MSD1 Aspartate--tRNA ligase, mitochondrial, Saccharomyces cerevisiae

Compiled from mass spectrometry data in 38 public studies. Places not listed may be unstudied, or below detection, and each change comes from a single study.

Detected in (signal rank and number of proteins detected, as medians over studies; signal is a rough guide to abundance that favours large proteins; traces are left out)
* cultured cells — #1800 of 3800 (31 studies, middle half 1400 to 2200)

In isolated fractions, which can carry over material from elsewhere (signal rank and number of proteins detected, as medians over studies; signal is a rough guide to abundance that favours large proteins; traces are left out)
* cultured cells, mitochondria — #390 of 2100 (4 studies, 140 to 1100)
* cultured cells, 3,000 g pellet — #1000 of 3900 (1 study)
* cultured cells, 1,000 g pellet — #1200 of 3900 (1 study)

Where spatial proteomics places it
* mitochondrion — yeast cells

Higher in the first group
* rpn4 deletion vs wild type, both untreated — wild-type Saccharomyces cerevisiae cells grown in SCD medium — 1.6× (n=4)
* desiccated and rehydrated soluble fraction vs total lysate — clarified lysate of Saccharomyces cerevisiae BY4742 cells from log-phase culture — 1.5× (n=3)
* ethanol vs glucose as carbon source, wild type — Saccharomyces cerevisiae cells — 2.9× (n=4)

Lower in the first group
* nitrogen limitation (C/N 30) vs carbon limitation — Saccharomyces cerevisiae chemostat cultures at dilution rate 0.2 per hour — 2× (n=2)
* nitrogen limitation (C/N 50) vs carbon limitation — Saccharomyces cerevisiae chemostat cultures at dilution rate 0.2 per hour — 3.2× (n=2)
* nitrogen limitation (C/N 115) vs carbon limitation — Saccharomyces cerevisiae chemostat cultures at dilution rate 0.2 per hour — 3.8× (n=2)
* 2 h recovery vs YPE growth, wild type — Saccharomyces cerevisiae cells — 1.7× (n=3)
* 10 h vs 0 h in sporulation medium — diploid SK1 budding yeast cells — 1.6× (n=3)
* ubc4 deletion vs wild type — exponentially growing Saccharomyces cerevisiae W303 cells in YEPD medium at 25 °C — 2× (n=3)
* 37 °C vs 23 °C in wild type — mitochondria isolated from Saccharomyces cerevisiae YPH499 cells — 1.6× (n=4)

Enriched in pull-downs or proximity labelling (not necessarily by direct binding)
* DestniID-Odc1 proximity labeling vs empty-vector control — streptavidin pull-downs of desthiobiotin-labeled proteins from Saccharomyces cerevisiae cells — 3× (n=3)